## mtfK2, FKBP-type peptidylprolyl isomerase, Haloferax volcanii

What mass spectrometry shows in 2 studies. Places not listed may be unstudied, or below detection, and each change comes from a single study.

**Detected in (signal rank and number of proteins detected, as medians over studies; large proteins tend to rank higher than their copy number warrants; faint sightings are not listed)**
- cultured cells | no. 730 of 2200 (1 study)

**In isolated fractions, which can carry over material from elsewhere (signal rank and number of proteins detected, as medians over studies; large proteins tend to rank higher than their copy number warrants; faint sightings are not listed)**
- cultured cells, soluble fraction | no. 63 of 2200 (1 study)
- cultured cells, membranes | no. 170 of 2200 (1 study)